**TRIO (Triple functional domain protein) in Homo sapiens (entries 1 to 218 of 654)**

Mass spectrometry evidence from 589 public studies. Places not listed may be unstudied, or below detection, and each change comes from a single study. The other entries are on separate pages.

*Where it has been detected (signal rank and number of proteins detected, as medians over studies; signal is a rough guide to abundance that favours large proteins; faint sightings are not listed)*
* TIG-3 cells  rank 190 of 6700 (1 study)
* MRC-5 cells (Homo sapiens with Simian adenovirus Y25 with Severe acute respiratory syndrome coronavirus 2)  rank 190 of 5900 (1 study)
* fibroblasts (Homo sapiens with Murine respirovirus)  rank 230 of 7300 (1 study)
* LM2 cells  rank 240 of 7400 (1 study)
* hTERT RPE-1 cells  rank 270 of 7100 (3 studies, 230 to 2700)
* bone marrow-derived mesenchymal stromal cells  rank 84 of 650 (1 study)
* HFFF2 cells  rank 350 of 6700 (1 study)
* iPSC-derived neural cells  rank 430 of 8300 (1 study)
* 1BR3-hTERT cells  rank 420 of 7400 (1 study)
* HFFF-TERT fibroblasts (Homo sapiens with human cytomegalovirus)  rank 400 of 5800 (1 study)
* prefrontal cortex  rank 500 of 8500 (1 study)
* iPSC-derived neuronal cells  rank 490 of 7600 (1 study)
* D283 Med cells  rank 570 of 9600 (1 study)
* CHP-212 cells  rank 260 of 1900 (1 study)
* HFFF-TERT fibroblasts  rank 520 of 6900 (2 studies, 280 to 760)
* HFFF-TERT fibroblasts (Homo sapiens with Vaccinia virus)  rank 530 of 6900 (2 studies, 280 to 780)
* mesangial cells  rank 540 of 6800 (1 study)
* SNU-423 cells  rank 560 of 6600 (1 study)
* kidney tubular epithelial cells  rank 670 of 9200 (1 study)
* A-498 cells  rank 620 of 7400 (1 study)
* NCI-H1568 cells  rank 620 of 7200 (1 study)
* cultured breast cell line  rank 640 of 6900 (1 study)
* GAMG cells  rank 650 of 7000 (2 studies, 420 to 880)
* C-28/I2 cells  rank 490 of 3800 (1 study)
* renal proximal tubular epithelial cells  rank 700 of 7500 (1 study)
* renal proximal tubular epithelial cells (Homo sapiens with BK polyomavirus)  rank 750 of 7500 (1 study)
* soleus muscle  rank 660 of 5800 (1 study)
* HFFF-TERT fibroblasts (Homo sapiens with Human betaherpesvirus 5)  rank 740 of 7000 (2 studies, 460 to 1000)
* SW1990 cells  rank 740 of 7000 (1 study)
* K029A cells  rank 730 of 6600 (1 study)
* osteoblasts  rank 790 of 7100 (1 study)
* Patu-T cells  rank 520 of 2800 (1 study)
* urothelial cells  rank 900 of 7500 (1 study)
* urothelial cells (Homo sapiens with BK polyomavirus)  rank 910 of 7500 (1 study)
* JJN-3 cells  rank 970 of 8400 (1 study)
* BT-20 cells  rank 960 of 8100 (1 study)
* high-grade glioma  rank 760 of 4600 (1 study)
* OECM-1 cells  rank 930 of 6700 (1 study)
* skeletal muscle myotubes  rank 710 of 3600 (1 study)
* bone marrow mesenchymal stem cells  rank 910 of 5500 (2 studies, 520 to 1300)
* Hep3B2.1-7 cells  rank 1000 of 6600 (1 study)
* hippocampal graft (Homo sapiens with Mus musculus)  rank 1100 of 7600 (1 study)
* GSC456 glioblastoma stem cells  rank 1100 of 7000 (1 study)
* HPNE cells  rank 930 of 4900 (1 study)
* osteosarcoma cells  rank 1100 of 7100 (1 study)
* cortical organoids  rank 940 of 4900 (4 studies, 310 to 2300)
* giant cell tumor of bone cells  rank 1200 of 7000 (1 study)
* BJ-5ta cells  rank 1100 of 6400 (1 study)
* HFFF2 cells (Homo sapiens with Human betaherpesvirus 5)  rank 1200 of 6800 (1 study)
* fibroblasts  rank 1200 of 7000 (4 studies, 220 to 3000)
* menstrual blood-derived mesenchymal stem cells  rank 530 of 1300 (1 study)
* NLF cells  rank 890 of 3600 (1 study)
* Hs 578T cells  rank 1100 of 5600 (2 studies, 1100 to 1200)
* foreskin fibroblasts  rank 1100 of 5100 (2 studies, 230 to 1900)
* HepaRG cells  rank 750 of 2400 (1 study)
* A1847 cells  rank 1000 of 4400 (1 study)
* cancer-associated fibroblasts  rank 1300 of 6700 (2 studies, 600 to 1900)
* low-grade serous ovarian cancer cells  rank 910 of 3400 (1 study)
* UPMM2 cells  rank 880 of 3000 (1 study)
* iPSC-derived astrocytes (Homo sapiens with JC polyomavirus)  rank 1400 of 7600 (1 study)
* OVCAR-8 cells  rank 1300 of 6300 (2 studies, 320 to 2300)
* 451Lu cells  rank 1000 of 4000 (1 study)
* SUM159PT cells  rank 1300 of 6000 (4 studies, 640 to 2500)
* LX-2 cells  rank 1400 of 7300 (2 studies, 1300 to 1600)
* dermal microvascular endothelial cells  rank 1400 of 6700 (2 studies, 720 to 2100)
* HUVEC-CS cells  rank 1300 of 5900 (1 study)
* fibroblasts (Homo sapiens with human cytomegalovirus)  rank 1400 of 6600 (1 study)
* MRC-5 cells  rank 1200 of 4700 (2 studies, 180 to 2200)
* HFE145 cells  rank 870 of 2400 (1 study)
* meibomian gland carcinoma cells  rank 1100 of 3800 (1 study)
* 1321N1 cells  rank 1900 of 11000 (1 study)
* RC-K8 cells  rank 1600 of 7800 (1 study)
* UM-UC-3 cells  rank 1200 of 4100 (2 studies, 960 to 1400)
* SCC61 cells  rank 1000 of 3300 (1 study)
* A549 cells (Homo sapiens with Simian adenovirus Y25 with Severe acute respiratory syndrome coronavirus 2)  rank 1500 of 6400 (1 study)
* iPSC-derived neurons  rank 1500 of 6900 (5 studies, 790 to 3100)
* HPAC cells  rank 1200 of 4300 (2 studies, 870 to 1600)
* medulloblastoma tumor  rank 1700 of 8300 (1 study)
* medulloblastoma  rank 1600 of 7700 (2 studies, 1600 to 1700)
* induced neurons  rank 1400 of 5900 (5 studies, 710 to 2100)
* UPMM3 cells  rank 1100 of 3200 (1 study)
* HCCLM3 cells  rank 1400 of 5800 (1 study)
* bladder cancer cell lines  rank 1300 of 4900 (1 study)
* WPMY-1 cells  rank 1100 of 3100 (1 study)
* Calu-3 cells (Homo sapiens with Severe acute respiratory syndrome coronavirus 2)  rank 1700 of 7500 (2 studies, 1600 to 1700)
* cortical plate  rank 990 of 2600 (1 study)
* bone marrow mesenchymal progenitor cells  rank 1100 of 3500 (1 study)
* HT-1080 cells  rank 1500 of 6200 (4 studies, 800 to 2400)
* liver sinusoidal endothelial cells  rank 1600 of 6800 (1 study)
* iPSC-derived cortical neurons  rank 1400 of 5500 (2 studies, 130 to 2800)
* PNT1A cells  rank 1400 of 5300 (1 study)
* NB1 cells  rank 1800 of 8300 (2 studies, 530 to 3100)
* epithelial cells  rank 1100 of 2900 (1 study)
* embryoid bodies  rank 1700 of 7200 (1 study)
* pluripotent stem cell-derived neurons  rank 1300 of 4100 (1 study)
* embryonic stem cells  rank 1900 of 9300 (2 studies, 1500 to 2400)
* MO3.13 cells  rank 900 of 2000 (1 study)
* mesenchymal stem cells  rank 1600 of 6300 (3 studies, 300 to 1600)
* endothelial cells  rank 1300 of 4300 (1 study)
* midbrain organoids  rank 1300 of 4400 (2 studies, 760 to 1900)
* MDA-MB-231-LM2 cells  rank 1500 of 5600 (1 study)
* cervical squamous cell carcinoma cells  rank 1700 of 6300 (1 study)
* LS180 cells  rank 2200 of 11000 (1 study)
* low-grade serous ovarian carcinoma cell lines  rank 1600 of 5500 (1 study)
* BT-549 cells  rank 1800 of 7000 (3 studies, 900 to 2400)
* endothelial colony forming cells  rank 2000 of 8300 (1 study)
* podocytes  rank 1100 of 2700 (2 studies, 1100 to 1200)
* RCC4 cells  rank 1700 of 6300 (1 study)
* ARPE-19 cells  rank 1800 of 6600 (2 studies, 660 to 2900)
* placenta barrier model  rank 1900 of 7000 (1 study)
* cerebellum  rank 1400 of 3700 (5 studies, 500 to 2000)
* SaOS-2 cells  rank 1900 of 7000 (1 study)
* U2OS cells  rank 1800 of 6400 (15 studies, middle half 960 to 2400)
* proximal tubular epithelial cells  rank 1800 of 6400 (1 study)
* cerebral cortex  rank 1700 of 5500 (5 studies, 1000 to 3500)
* Tig120 fibroblasts  rank 1300 of 3500 (1 study)
* hepatic stellate cells  rank 1800 of 6400 (1 study)
* lung microvascular endothelial cells  rank 1600 of 4600 (1 study)
* iPSC-derived microglia  rank 1900 of 6500 (3 studies, 1400 to 3800)
* KBM-7 cells  rank 2000 of 7500 (1 study)
* glioblastoma cells  rank 1900 of 6800 (4 studies, 1100 to 3400)
* peripheral blood leukemia cells  rank 1700 of 5600 (1 study)
* carotid atherosclerotic plaque  rank 1600 of 4400 (1 study)
* cancer cell lines  rank 1900 of 6900 (2 studies, 1200 to 2700)
* tumor pericytes  rank 1700 of 5600 (1 study)
* dental pulp stem cells  rank 1600 of 4400 (1 study)
* lentoid bodies  rank 2200 of 8700 (1 study)
* colon cancer cells  rank 1900 of 6100 (1 study)
* COR-L24 cells  rank 2200 of 8500 (1 study)
* entorhinal cortex  rank 1700 of 4800 (1 study)
* iPSC-derived myoblasts  rank 1800 of 5700 (1 study)
* trophoblast stem cells  rank 1600 of 4400 (1 study)
* dermal lymphatic endothelial cells  rank 1700 of 4600 (1 study)
* astrocytes  rank 1800 of 5600 (1 study)
* TEX cells  rank 2000 of 6800 (1 study)
* U251 cells  rank 1800 of 5400 (3 studies, 1000 to 4000)
* U-87 MG cells  rank 1800 of 5200 (4 studies, 1700 to 3100)
* adipose-derived stem cells  rank 1400 of 3100 (1 study)
* SK-N-BE(2) cells (Homo sapiens with Human alphaherpesvirus 3)  rank 1900 of 5600 (1 study)
* colorectal cancer organoids  rank 2000 of 6300 (2 studies, 1900 to 2100)
* thoracic aorta  rank 2100 of 6800 (1 study)
* perirhinal cortex  rank 1800 of 4900 (1 study)
* CA1 region of hippocampus  rank 1900 of 5300 (1 study)
* T24 cells  rank 2300 of 7700 (2 studies, 890 to 3700)
* HK-2 cells (Homo sapiens with Severe acute respiratory syndrome coronavirus 2)  rank 1700 of 4300 (1 study)
* skin fibroblasts  rank 1600 of 3900 (6 studies, 1400 to 5300)
* HFF-1 cells (Homo sapiens with Human betaherpesvirus 5)  rank 1800 of 5100 (1 study)
* SCaBER cells  rank 1900 of 5400 (1 study)
* SK-HEP-1 cells  rank 1600 of 3600 (1 study)
* MEL202 R625G-DEG cells  rank 2300 of 7900 (1 study)
* hCMEC/D3 cells  rank 1900 of 5500 (2 studies, 1100 to 2800)
* glioma stem cells  rank 2400 of 8500 (2 studies, 1800 to 3000)
* MDA-MB-231 cells  rank 2000 of 5700 (21 studies, middle half 1600 to 2300)
* SK-MEL-28 cells  rank 2700 of 11000 (1 study)
* luminal progenitor cells  rank 2000 of 5800 (1 study)
* Purkinje cells  rank 1600 of 3400 (1 study)
* skeletal muscle fibers  rank 1400 of 2800 (2 studies, 1200 to 1600)
* astrocytes (Homo sapiens with Severe acute respiratory syndrome coronavirus 2)  rank 2000 of 5600 (1 study)
* A549 cells (Homo sapiens with Influenza B virus)  rank 2000 of 5300 (1 study)
* BxPC-3 cells  rank 1600 of 3400 (2 studies)
* SW1710 cells  rank 1400 of 2500 (1 study)
* bone marrow mesenchymal stromal cells  rank 2100 of 5800 (1 study)
* LP-1 cells  rank 2500 of 8100 (1 study)
* SNU-C5 cells (Homo sapiens with Escherichia coli)  rank 2700 of 9100 (1 study)
* H4 cells  rank 2000 of 5100 (1 study)
* temporal lobe  rank 1700 of 3800 (1 study)
* ERα-CALUX cells  rank 2000 of 4700 (1 study)
* TT cells  rank 2600 of 8100 (1 study)
* bone marrow stromal stem cells  rank 1700 of 3700 (1 study)
* astrocytes (Homo sapiens with Human immunodeficiency virus 1 with Severe acute respiratory syndrome coronavirus 2)  rank 2100 of 5600 (1 study)
* dermal fibroblasts  rank 2100 of 5300 (10 studies, middle half 1700 to 2700)
* iPSC-derived cardioids  rank 1900 of 4600 (1 study)
* Jurkat cells  rank 2400 of 6800 (3 studies)
* H1299 cells  rank 2500 of 7500 (2 studies, 1900 to 3100)
* hippocampus  rank 1900 of 4200 (3 studies, 1600 to 2100)
* cortical neurons  rank 1400 of 2200 (1 study)
* olfactory neuroepithelial cells  rank 1600 of 2900 (1 study)
* temporal cortex  rank 2000 of 4800 (2 studies, 2000 to 2100)
* SNU-C5 cells  rank 2600 of 8000 (1 study)
* pancreatic tumor  rank 2700 of 8200 (2 studies, 2100 to 3300)
* cerebral organoids  rank 2500 of 6800 (5 studies, 910 to 3300)
* WI-38 cells  rank 1500 of 2500 (1 study)
* myoblasts (Homo sapiens with Zika virus)  rank 1700 of 3300 (1 study)
* LM3 cells  rank 2200 of 5300 (1 study)
* pancreatic cancer cells  rank 2500 of 7000 (2 studies, 2000 to 3000)
* bronchial epithelial cells (Homo sapiens with Severe acute respiratory syndrome-related coronavirus)  rank 2200 of 5400 (1 study)
* AsPC-1 cells  rank 2500 of 6700 (1 study)
* myoblasts  rank 1800 of 3400 (1 study)
* MDA-MB-468 cells  rank 2400 of 6200 (4 studies, 1600 to 2600)
* subcutaneous adipose tissue  rank 1400 of 2200 (1 study)
* MNT-1 cells  rank 2300 of 5800 (2 studies, 1900 to 2700)
* synovial membrane  rank 2500 of 7000 (1 study)
* umbilical vein endothelial cells  rank 2400 of 5900 (3 studies, 760 to 3400)
* Panc-1 cells  rank 2500 of 6600 (5 studies, 840 to 3100)
* RPE1 cells  rank 2100 of 4600 (3 studies, 540 to 2700)
* bronchial epithelial cells  rank 2300 of 5500 (1 study)
* SK-MEL-147 cells  rank 2800 of 8000 (1 study)
* A549-ACE2 cells (Homo sapiens with Severe acute respiratory syndrome coronavirus 2)  rank 2400 of 6000 (2 studies, 1800 to 3000)
* bronchial epithelial cells (Homo sapiens with Severe acute respiratory syndrome coronavirus 2)  rank 2300 of 5400 (1 study)
* monocyte-derived macrophages  rank 2400 of 5800 (2 studies, 2100 to 2700)
* HUVEC  rank 2500 of 6300 (6 studies, 880 to 4700)
* A375 cells  rank 2600 of 6500 (6 studies, 400 to 3600)
* MKN45 cells  rank 1600 of 2400 (1 study)
* SH-SY5Y cells  rank 2800 of 7500 (11 studies, middle half 1700 to 3300)
* coronary artery smooth muscle cells  rank 2000 of 3800 (1 study)
* valve interstitial cells  rank 2800 of 7600 (1 study)
* MIA PaCa-2 cells  rank 2500 of 6100 (7 studies, 340 to 4400)
* MAST109 cells  rank 3000 of 8700 (1 study)
* myotubes  rank 2300 of 4800 (1 study)
* iPSC-derived retinal pigment epithelium  rank 2800 of 7600 (1 study)
* cultured cancer cells  rank 3000 of 8300 (1 study)
* A549-ACE2 cells  rank 2500 of 6000 (2 studies, 2000 to 3100)
* PSN1 cells  rank 3100 of 8900 (1 study)
* brain  rank 2300 of 5100 (3 studies, 1900 to 2500)
* HSMM-C3 cells  rank 2100 of 4100 (1 study)
* cholangiocytes  rank 2900 of 7500 (1 study)
* HFF-1 cells  rank 2300 of 4700 (4 studies, 1600 to 3300)
* H441 cells  rank 2900 of 7700 (2 studies, 2800 to 3000)